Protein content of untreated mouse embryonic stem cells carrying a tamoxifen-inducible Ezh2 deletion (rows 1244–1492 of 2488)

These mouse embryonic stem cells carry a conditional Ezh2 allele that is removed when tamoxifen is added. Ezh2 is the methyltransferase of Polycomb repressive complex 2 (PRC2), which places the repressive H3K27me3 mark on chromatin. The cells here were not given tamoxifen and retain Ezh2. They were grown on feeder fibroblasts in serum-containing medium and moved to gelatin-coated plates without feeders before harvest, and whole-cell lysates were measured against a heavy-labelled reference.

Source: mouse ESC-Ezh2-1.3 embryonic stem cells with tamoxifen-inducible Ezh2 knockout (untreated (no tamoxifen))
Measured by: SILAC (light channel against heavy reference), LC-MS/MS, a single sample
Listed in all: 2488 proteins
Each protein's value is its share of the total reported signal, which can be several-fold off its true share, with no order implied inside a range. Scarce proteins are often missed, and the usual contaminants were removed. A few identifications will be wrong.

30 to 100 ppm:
Aladin (Aaas); 3-ketoacyl-CoA thiolase, mitochondrial (Acaa2); Cytosolic acyl coenzyme A thioester hydrolase (Acot7); Fatty acid CoA ligase Acsl3 (Acsl3); Proteasomal ubiquitin receptor ADRM1 (Adrm1); Alkyldihydroxyacetonephosphate synthase, peroxisomal (Agps); Aminomethyltransferase, mitochondrial (Amt); Anillin (Anln); AP-1 complex subunit gamma-1 (Ap1g1); AP-2 complex subunit alpha-1 (Ap2a1); ADP-ribosylation factor 4 (Arf4); ADP-ribosylation factor 5 (Arf5); ADP-ribosylation factor 6 (Arf6); Arginine and glutamate-rich protein 1 (Arglu1); Rho guanine nucleotide exchange factor 1 (Arhgef1); PRA1 family protein 3 (Arl6ip5); Actin-related protein 2/3 complex subunit 1A (Arpc1a); cAMP-regulated phosphoprotein 19 (Arpp19); Outer mitochondrial transmembrane helix translocase (Atad1); ATP synthase F(0) complex subunit k, mitochondrial (Atp5mk); V-type proton ATPase subunit G 1 (Atp6v1g1); Aurora kinase B (Aurkb).
Basal cell adhesion molecule (Bcam); B-cell receptor-associated protein 31 (Bcap31); BRCA2 and CDKN1A-interacting protein (Bccip); eIF5-mimic protein 1 (Bzw2); Caspase-3 (Casp3); Cyclin-H (Ccnh); Cyclin-dependent kinase 11B (Cdk11b); Cyclin-dependent kinase 2 (Cdk2); CCAAT/enhancer-binding protein zeta (Cebpz); Centrosomal protein of 55 kDa (Cep55); Charged multivesicular body protein 4b (Chmp4b); Chromatin target of PRMT1 protein (Chtop); ATP-dependent Clp protease proteolytic subunit, mitochondrial (Clpp); UMP-CMP kinase (Cmpk1); Collagen alpha-1(XVIII) chain (Col18a1); Coatomer subunit epsilon (Cope); COP9 signalosome complex subunit 6 (Cops6); COP9 signalosome complex subunit 7a (Cops7a); Protein disulfide isomerase Creld2 (Creld2); Crk-like protein (Crkl); Cysteine and glycine-rich protein 1 (Csrp1); Cystatin-B (Cstb).
Cleavage stimulation factor subunit 1 (Cstf1); Beta-catenin-like protein 1 (Ctnnbl1); Cathepsin Z (Ctsz); Src substrate cortactin (Cttn); Spliceosome-associated protein CWC15 homolog (Cwc15); Dolichyl-diphosphooligosaccharide--protein glycosyltransferase subunit DAD1 (Dad1); Drebrin-like protein (Dbnl); DDB1- and CUL4-associated factor 13 (Dcaf13); Dynactin subunit 2 (Dctn2); N(G),N(G)-dimethylarginine dimethylaminohydrolase 1 (Ddah1); D-dopachrome decarboxylase (Ddt); ATP-dependent RNA helicase DDX42 (Ddx42); Sphingolipid delta(4)-desaturase DES1 (Degs1); Dehydrogenase/reductase SDR family member 4 (Dhrs4); DnaJ homolog subfamily C member 11 (Dnajc11); DnaJ homolog subfamily C member 2 (Dnajc2); DNA (cytosine-5)-methyltransferase 1 (Dnmt1); Dedicator of cytokinesis protein 6 (Dock6); Developmental pluripotency-associated protein 4 (Dppa4); Dynein light chain 2, cytoplasmic (Dynll2); Dynein light chain roadblock-type 1 (Dynlrb1); Eukaryotic translation initiation factor 1A, X-chromosomal (Eif1ax).
Translation initiation factor eIF2B subunit beta (Eif2b2); Eukaryotic translation initiation factor 2D (Eif2d); Embigin (Emb); ER membrane protein complex subunit 8 (Emc8); GTPase Era, mitochondrial (Eral1); Endoplasmic reticulum metallopeptidase 1 (Ermp1); Exosome complex component RRP46 (Exosc5); FAS-associated factor 1 (Faf1); Protein FAM98B (Fam98b); Mitochondrial fission 1 protein (Fis1); Formin-like protein 2 (Fmnl2); Transcriptional repressor p66 alpha (Gatad2a); Transcriptional repressor p66-beta (Gatad2b); Glutamine amidotransferase-like class 1 domain-containing protein 3, mitochondrial (Gatd3); Glutamate--cysteine ligase regulatory subunit (Gclm); Glycine cleavage system H protein, mitochondrial (Gcsh); Golgi to ER traffic protein 4 homolog (Get4); Glutamine--fructose-6-phosphate aminotransferase [isomerizing] 2 (Gfpt2); Golgi apparatus protein 1 (Glg1); Glutamine synthetase (Glul); Cytokine-like nuclear factor N-PAC (Glyr1); Glucosamine 6-phosphate N-acetyltransferase (Gnpnat1).
Growth factor receptor-bound protein 10 (Grb10); Growth factor receptor-bound protein 2 (Grb2); Glyoxylate reductase/hydroxypyruvate reductase (Grhpr); Glutathione S-transferase Mu 1 (Gstm1); General transcription factor IIF subunit 1 (Gtf2f1); General transcription factor IIF subunit 2 (Gtf2f2); General transcription factor II-I (Gtf2i); Histone deacetylase 2 (Hdac2); Hepatoma-derived growth factor-related protein 2 (Hdgfl2); HEAT repeat-containing protein 3 (Heatr3); Probable E3 ubiquitin-protein ligase HERC4 (Herc4); Heat shock factor-binding protein 1 (Hsbp1); HSPB1-associated protein 1 (Hspbap1); Hsp70-binding protein 1 (Hspbp1); Intercellular adhesion molecule 1 (Icam1); Protein Red (Ik); Inositol monophosphatase 1 (Impa1); Integrator complex subunit 3 (Ints3); Importin-4 (Ipo4); Kinesin-like protein KIF11 (Kif11); Protein LLP homolog (Llph); Leucine-rich repeat-containing protein 47 (Lrrc47).
Leucine-rich repeat and WD repeat-containing protein 1 (LRWD1); U6 snRNA-associated Sm-like protein LSm5 (Lsm5); U6 snRNA-associated Sm-like protein LSm6 (Lsm6); U6 snRNA-associated Sm-like protein LSm8 (Lsm8); E3 ubiquitin-protein ligase listerin (Ltn1); Putative RNA-binding protein Luc7-like 2 (Luc7l2); Luc7-like protein 3 (Luc7l3); Microtubule-actin cross-linking factor 1, isoforms 1/2/3/4 (Macf1); Myristoylated alanine-rich C-kinase substrate (Marcks); Methionine adenosyltransferase 2 subunit beta (Mat2b); Malectin (Mlec); Adenylyltransferase and sulfurtransferase MOCS3 (Mocs3); Putative helicase MOV-10 (Mov10); Mannose-P-dolichol utilization defect 1 protein (Mpdu1); Small ribosomal subunit protein mS27 (Mrps27); Moesin (Msn); Myotubularin-related protein 12 (Mtmr12); Myotrophin (Mtpn); Metaxin-1 (Mtx1); Major vault protein (Mvp); c-Myc-binding protein (Mycbp); MYG1 exonuclease (Myg1).
Myosin-14 (Myh14); Unconventional myosin-Ic (Myo1c); N-alpha-acetyltransferase 10 (Naa10/Naa11); NADH dehydrogenase [ubiquinone] 1 beta subcomplex subunit 10 (Ndufb10); NADH dehydrogenase [ubiquinone] iron-sulfur protein 6, mitochondrial (Ndufs6); NADH dehydrogenase [ubiquinone] iron-sulfur protein 7, mitochondrial (Ndufs7); Ubiquitin-like protein NEDD8 (Nedd8); NFATC2-interacting protein (Nfatc2ip); NFU1 iron-sulfur cluster scaffold homolog, mitochondrial (Nfu1); Neuroguidin (Ngdn); Nidogen-2 (Nid2); NIF3-like protein 1 (Nif3l1); Protein NipSnap homolog 1 (Nipsnap1); 60S ribosomal export protein NMD3 (Nmd3); Nucleolar complex protein 3 homolog (Noc3l); H/ACA ribonucleoprotein complex subunit 3 (Nop10); Nucleolar protein 16 (Nop16); Sterol-4-alpha-carboxylate 3-dehydrogenase, decarboxylating (Nsdhl); NudC domain-containing protein 2 (Nudcd2); Nucleoporin NUP188 (Nup188); Nucleoporin p58/p45 (Nup58); Osteoclast-stimulating factor 1 (Ostf1).
Serine/threonine-protein kinase OSR1 (Oxsr1); Serine/threonine-protein kinase PAK 2 (Pak2); Protein PBDC1 (Pbdc1); Programmed cell death protein 6 (Pdcd6); [Pyruvate dehydrogenase (acetyl-transferring)] kinase isozyme 1, mitochondrial (Pdk1); Prefoldin subunit 1 (Pfdn1); Prefoldin subunit 6 (Pfdn6); Phosphatidylinositol-binding clathrin assembly protein (Picalm); GPI ethanolamine phosphate transferase 1 (Pign); Peptidyl-prolyl cis-trans isomerase NIMA-interacting 1 (Pin1); Serine/threonine-protein kinase PLK1 (Plk1); Polymerase delta-interacting protein 3 (Poldip3); DNA-directed RNA polymerases I and III subunit RPAC2 (Polr1d); DNA-directed RNA polymerases I, II, and III subunit RPABC5 (Polr2l); Peptidyl-prolyl cis-trans isomerase C (Ppic); Serine/threonine-protein phosphatase 5 (Ppp5c); Protein PRRC2C (Prrc2c); Phosphoserine phosphatase (Psph); Small ribosomal subunit protein mS39 (Ptcd3); Pumilio homolog 1 (Pum1); Pumilio homolog 3 (Pum3); KH domain-containing RNA-binding protein QKI (Qki).
Ras-related protein Rab-14 (Rab14); Double-strand-break repair protein rad21 homolog (Rad21); RNA-binding protein 27 (Rbm27); RNA-binding protein 7 (Rbm7); RNA-binding protein with multiple splicing (Rbpms); E3 ubiquitin-protein ligase RBX1 (Rbx1); RNA 3'-terminal phosphate cyclase-like protein (Rcl1); Reticulocalbin-1 (Rcn1); Ribosomal oxygenase 2 (Riox2); Regulation of nuclear pre-mRNA domain-containing protein 1B (Rprd1b); Reticulon-3 (Rtn3); U4/U6.U5 tri-snRNP-associated protein 1 (Sart1); Sterol carrier protein 2 (Scp2); Protein transport protein Sec23B (Sec23b); Selenoprotein F (Selenof); Splicing factor 3B subunit 5 (Sf3b5); Swi5-dependent recombination DNA repair protein 1 homolog (Sfr1); Endophilin-A2 (Sh3gl1); Paired amphipathic helix protein Sin3a (Sin3a); Superkiller complex protein 8 (Skic8); Monocarboxylate transporter 1 (Slc16a1); Solute carrier family 2, facilitated glucose transporter member 1 (Slc2a1).
Sodium-coupled neutral amino acid transporter 4 (Slc38a4); SRA stem-loop-interacting RNA-binding protein, mitochondrial (Slirp); SWI/SNF-related matrix-associated actin-dependent regulator of chromatin subfamily B member 1 (Smarcb1); SWI/SNF-related matrix-associated actin-dependent regulator of chromatin subfamily D member 1 (Smarcd1); SWI/SNF-related matrix-associated actin-dependent regulator of chromatin subfamily E member 1 (Smarce1); Protein-lysine N-trimethyltransferase SMYD5 (Smyd5); U2 small nuclear ribonucleoprotein B'' (Snrpb2); Sorting nexin-3 (Snx3); Signal recognition particle subunit SRP68 (Srp68); Serine/arginine-rich splicing factor 9 (Srsf9); Translocon-associated protein subunit alpha (Ssr1); Translocon-associated protein subunit delta (Ssr4); E3 ubiquitin-protein ligase CHIP (Stub1); Transcription elongation factor SPT6 (Supt6h); Surfeit locus protein 4 (Surf4); Surfeit locus protein 6 (Surf6); DNA repair protein SWI5 homolog (Swi5); Synaptotagmin-like protein 4 (Sytl4); Transcription elongation regulator 1 (Tcerg1); THO complex subunit 2 (Thoc2); THO complex subunit 5 homolog (Thoc5); THO complex subunit 6 homolog (Thoc6).
Nucleolysin TIAR (Tial1); Mitochondrial import inner membrane translocase subunit TIM44 (Timm44); Transmembrane emp24 domain-containing protein 9 (Tmed9); Thioredoxin-related transmembrane protein 1 (Tmx1); Transportin-3 (Tnpo3); Mitochondrial import receptor subunit TOM20 homolog (Tomm20); Tropomyosin alpha-4 chain (Tpm4); Transcription intermediary factor 1-alpha (Trim24); E3 ubiquitin-protein ligase TRIM33 (Trim33); CCA tRNA nucleotidyltransferase 1, mitochondrial (Trnt1); TSC22 domain family protein 1 (Tsc22d1); Tumor susceptibility gene 101 protein (Tsg101); Thioredoxin domain-containing protein 12 (Txndc12); Thymidylate synthase (Tyms); NEDD8-conjugating enzyme Ubc12 (Ube2m); Ubiquitin-conjugating enzyme E2 S (Ube2s); Putative E3 ubiquitin-protein ligase UBR7 (Ubr7); UBX domain-containing protein 1 (Ubxn1); Ubiquitin carboxyl-terminal hydrolase isozyme L1 (Uchl1); Ubiquitin-fold modifier 1 (Ufm1); Nucleolar pre-ribosomal-associated protein 1 (Urb1); Ubiquitin carboxyl-terminal hydrolase 39 (Usp39).
Ubiquitin carboxyl-terminal hydrolase 48 (Usp48); Something about silencing protein 10 (Utp3); U3 small nucleolar RNA-associated protein 6 homolog (Utp6); WD repeat-containing protein 74 (Wdr74); Zinc finger CCCH domain-containing protein 15 (Zc3h15); Zinc finger and SCAN domain containing protein 4C (Zscan4c); Centromere/kinetochore protein zw10 homolog (Zw10).